Small molecules in serum of normoxic mice, GC-MS

Blood was drawn from adult mice kept in room air, allowed to clot, and the serum was analysed on a commercial untargeted metabolomics platform using gas chromatography–mass spectrometry. These animals served as normoxic controls in a study of hypoxic preconditioning, in which a sublethal period of low oxygen protects organs such as the kidney against later ischaemic injury.

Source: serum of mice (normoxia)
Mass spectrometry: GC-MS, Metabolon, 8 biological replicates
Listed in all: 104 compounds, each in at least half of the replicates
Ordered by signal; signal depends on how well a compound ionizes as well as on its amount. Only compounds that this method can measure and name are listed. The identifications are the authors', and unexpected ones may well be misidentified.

rank	compound	seen in
1	Lactic acid	8/8
2	Glucose	8/8
3	Urea	8/8
4	Phosphate	8/8
5	Glycerol	8/8
6	Glycine	8/8
7	Cholesterol	8/8
8	Citric acid	8/8
9	myo-Inositol	8/8
10	3-Hydroxybutyric acid	8/8
11	Mannose	8/8
12	Fructose	8/8
13	Oleic acid	8/8
14	1,5-Anhydroglucitol	8/8
15	Threonic acid	8/8
16	Serine	8/8
17	Glutamic acid	8/8
18	SM with a 16:0 acyl chain	8/8
19	Hydroxyproline	8/8
20	2-Hydroxyisovaleric acid	8/8
21	Aspartic acid	8/8
22	Glycerol 3-phosphate	8/8
23	Malic acid	8/8
24	Threonine	8/8
25	Pyrophosphate	8/8
26	Allantoin	8/8
27	Benzoic acid	8/8
28	3-Hydroxyisobutyric acid	8/8
29	2-Hydroxybutyric acid	8/8
30	Dimethylglycine	8/8
31	Glycolic acid	8/8
32	Lysine	8/8
33	2-Hydroxyisobutyric acid	8/8
34	Pyruvic acid	8/8
35	Vaccenic acid	8/8
36	Ribose	8/8
37	Asparagine	8/8
38	Gulonolactone	8/8
39	Indolelactic acid	8/8
40	Alanylalanine	8/8
41	Fucose	8/8
42	Sorbitol	8/8
43	Uracil	8/8
44	N-Acetylglycine	8/8
45	Fumaric acid	8/8
46	Succinic acid	8/8
47	Ornithine	8/8
48	Xanthine	6/8
49	2-(4-Hydroxyphenyl)propionic acid	8/8
50	Ascorbic acid	8/8
51	2-Hydroxyglutaric acid	8/8
52	Glyceric acid	8/8
53	scyllo-Inositol	8/8
54	2-Oxoglutaric acid	8/8
55	2-Aminobutyric acid	7/8
56	Erythritol	8/8
57	chiro-Inositol	8/8
58	Pimelic acid	8/8
59	Dihydrocholesterol	8/8
60	Adipic acid	8/8
61	Campesterol	8/8
62	Pentadecanoic acid	8/8
63	Inositol 1-phosphate	8/8
64	alpha-Tocopherol	8/8
65	Erythronic acid (tentative)	8/8
66	Sphingomyelin	8/8
67	Pinitol	8/8
68	MG 18:0	8/8
69	Xylose	8/8
70	Gluconic acid	8/8
71	N-Acetylneuraminic acid	8/8
72	DG 16:0_16:0	8/8
73	Dihydrouracil	8/8
74	Glycerol 2-phosphate	8/8
75	Orotic acid	8/8
76	N-Acetylserine	8/8
77	Ribitol	7/8
78	Oxalic acid	8/8
79	FA 20:0	8/8
80	5-Hydroxyindoleacetic acid	8/8
81	Hydroxypyruvic acid	8/8
82	beta-Alanine	8/8
83	2-Oxoadipic acid	8/8
84	Mannitol	8/8
85	Threitol	8/8
86	N-Acetylaspartic acid	8/8
87	Ribulose	8/8
88	Taurine	8/8
89	3-Phosphoglyceric acid	8/8
90	beta-Sitosterol	8/8
91	Homoserine or Homoserine lactone	8/8
92	Xylonic acid	8/8
93	13-Methylmyristic acid	7/8
94	5-Ketogluconic acid	7/8
95	4-Hydroxyphenylacetic acid	8/8
96	Glutaric acid	8/8
97	Xylitol	8/8
98	Pentose phosphate	8/8
99	1-Methylhistidine	6/8
100	2-Hydroxyadipic acid	5/8
101	3-(4-Hydroxyphenyl)propionic acid	5/8
102	Phosphoenolpyruvic acid	7/8
103	Xylulose	7/8
104	7beta-Hydroxycholesterol	7/8

Lactate, glucose, urea and phosphate head the list, as expected for circulating blood, followed by glycerol, glycine, cholesterol, citrate and the ketone body 3-hydroxybutyrate. Because clotting lets platelets and red cells release some of their contents, serum can differ somewhat from plasma for a few metabolites.